# Schizosaccharomyces pombe SPAC343.17c Uncharacterized WD repeat-containing protein C343.17c

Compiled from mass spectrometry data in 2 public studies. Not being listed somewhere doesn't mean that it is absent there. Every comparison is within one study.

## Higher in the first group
- fission yeast p41-nmt1:slp1 cells grown in EMM | thiamine (5 h, slp1 repression) vs 0 h | quantified only in 5 h thiamine (n=4)
- fission yeast p41-nmt1:slp1 cells grown in EMM | thiamine (6 h, slp1 repression) vs 0 h | quantified only in 6 h thiamine (n=4)
- Schizosaccharomyces pombe whole-cell lysates | phosphate-free medium for 8 h vs before starvation | 1.5-fold
- Schizosaccharomyces pombe whole-cell lysates | phosphate-free medium for 12 h vs before starvation | 1.6-fold
- Schizosaccharomyces pombe whole-cell lysates | phosphate-free medium for 24 h vs before starvation | 2-fold